Schizosaccharomyces pombe hem14 Protoporphyrinogen oxidase [Q10062]

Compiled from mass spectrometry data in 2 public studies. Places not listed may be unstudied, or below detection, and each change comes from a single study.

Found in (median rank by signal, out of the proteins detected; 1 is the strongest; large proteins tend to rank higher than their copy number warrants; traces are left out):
cultured cells	rank 1500 of 2300 (1 study)

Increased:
thiamine (3 h, slp1 repression) vs no thiamine (3 h) [fission yeast p41-nmt1:slp1 cells grown in EMM]: 1.6× (n=4)
thiamine (4 h, slp1 repression) vs 0 h [fission yeast p41-nmt1:slp1 cells grown in EMM]: 2× (n=4)
thiamine (5 h, slp1 repression) vs 0 h [fission yeast p41-nmt1:slp1 cells grown in EMM]: 2.2× (n=4)
thiamine (6 h, slp1 repression) vs 0 h [fission yeast p41-nmt1:slp1 cells grown in EMM]: 2.6× (n=4)